## Unr interdomain mutant versus wild-type Unr pull-downs after nuclease treatment in Drosophila S2 cells

The 456-78 mutant of the Drosophila RNA-binding protein Unr disrupts contacts between its canonical and non-canonical cold-shock domains. V5-tagged wild-type and mutant Unr were expressed in S2 cells depleted of endogenous Unr, UV-crosslinked and immunoprecipitated with an anti-V5 antibody. Benzonase was added during the washes to remove RNA-mediated associations.

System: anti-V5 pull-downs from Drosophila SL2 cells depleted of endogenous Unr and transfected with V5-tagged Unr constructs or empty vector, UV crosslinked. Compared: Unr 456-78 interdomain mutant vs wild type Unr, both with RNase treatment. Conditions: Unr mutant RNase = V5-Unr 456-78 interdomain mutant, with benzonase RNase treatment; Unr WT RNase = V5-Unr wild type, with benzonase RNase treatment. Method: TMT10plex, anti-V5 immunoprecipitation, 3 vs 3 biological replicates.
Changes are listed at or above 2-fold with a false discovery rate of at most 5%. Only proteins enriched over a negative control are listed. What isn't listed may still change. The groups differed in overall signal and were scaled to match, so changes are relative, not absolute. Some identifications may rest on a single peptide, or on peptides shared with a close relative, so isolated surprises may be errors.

Of 1745 proteins compared, none was higher and 1 lower in “Unr mutant RNase” than in “Unr WT RNase”.

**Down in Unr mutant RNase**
RNA-binding protein Unr (Unr) — 3.1x, 3/3 agree, q=0.02

The bait itself is lower, in line with the reduced cellular level of the destabilised mutant protein.